Title: gcvT (Aminomethyltransferase) in Proteus mirabilis [B4F0N9]

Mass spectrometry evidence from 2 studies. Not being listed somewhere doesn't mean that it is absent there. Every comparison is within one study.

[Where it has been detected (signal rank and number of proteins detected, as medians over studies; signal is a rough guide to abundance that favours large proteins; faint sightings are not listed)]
biofilm (Proteus mirabilis with Escherichia coli) — no. 500 of 5300 (1 study)
biofilm (Proteus mirabilis with Escherichia coli with Enterococcus faecalis) — no. 600 of 5700 (1 study)
biofilm (Proteus mirabilis with Enterococcus faecalis) — no. 660 of 5000 (1 study)
cultured cells — no. 570 of 1700 (1 study)